Title: Trc8 – Protein TRC8 homolog in Drosophila melanogaster

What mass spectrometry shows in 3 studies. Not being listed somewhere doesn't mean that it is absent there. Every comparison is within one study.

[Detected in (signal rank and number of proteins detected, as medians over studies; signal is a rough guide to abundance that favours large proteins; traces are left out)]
• S2R+ cells	rank 2900 of 4300 (1 study)

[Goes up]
• dissected guts of adult female Drosophila melanogaster | P. entomophila infection (16 h) vs uninfected | 2× (n=5)
• Drosophila melanogaster prepupae | Lsp2 knockdown vs control | 1.9× (n=6)